BSG (Basigin), Canis lupus

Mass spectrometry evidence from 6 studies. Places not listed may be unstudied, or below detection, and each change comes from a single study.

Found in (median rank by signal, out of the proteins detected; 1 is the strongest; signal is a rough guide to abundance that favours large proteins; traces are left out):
- endothelial colony-forming cells — #1000 of 7200 (1 study)
- cerebrospinal fluid — #670 of 1000 (1 study)
- mammary tumor — #1300 of 2000 (1 study)

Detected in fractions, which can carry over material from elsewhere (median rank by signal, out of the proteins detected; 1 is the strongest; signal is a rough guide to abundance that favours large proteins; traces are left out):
- cecum, mucus — #98 of 2700 (1 study)
- proximal colon, mucus — #140 of 3200 (1 study)
- distal colon, mucus — #150 of 3600 (1 study)
- dog uterine stromal cells, extracellular vesicles — #130 of 2200 (1 study)
- cerebrospinal fluid, extracellular vesicles — #180 of 1300 (1 study)
- MDCK cells, extracellular vesicles — #170 of 780 (1 study)
- ileum, mucus — #440 of 3100 (1 study)
- duodenum, mucus — #580 of 3300 (1 study)
- jejunum, mucus — #640 of 3500 (1 study)

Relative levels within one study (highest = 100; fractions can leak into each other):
- cecum mucus 100, proximal colon mucus 76, distal colon mucus 67, ileum mucus 17, down to stomach mucus 4

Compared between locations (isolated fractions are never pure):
- SEC fraction 3 (EV-enriched) vs intact CSF [pooled cerebrospinal fluid from dogs]: 25-fold higher (n=3)
- SEC fraction 3 vs SEC fraction 4 [pooled cerebrospinal fluid from dogs]: 7.4-fold higher (n=3)
- SEC fraction 3 vs SEC fraction 5 [pooled cerebrospinal fluid from dogs]: 13-fold higher (n=3)
- proximal colon vs jejunum [gastrointestinal mucus from dogs]: 8.3-fold higher (n=2)